## RHTO_03309, Vacuolar fusion protein Mon1, Rhodotorula toruloides

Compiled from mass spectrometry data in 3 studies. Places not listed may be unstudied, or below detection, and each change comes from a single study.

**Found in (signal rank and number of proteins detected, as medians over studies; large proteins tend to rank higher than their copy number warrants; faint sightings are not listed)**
- cultured cells  rank 690 of 2800 (3 studies, 370 to 1400)

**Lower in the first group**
- 120 h stationary phase vs 48 h exponential phase [Rhodotorula toruloides cells grown on xylose in batch bioreactors]: 1.6× (n=3)
- 168 h late stationary phase vs 48 h exponential phase [Rhodotorula toruloides cells grown on xylose in batch bioreactors]: 1.6× (n=3)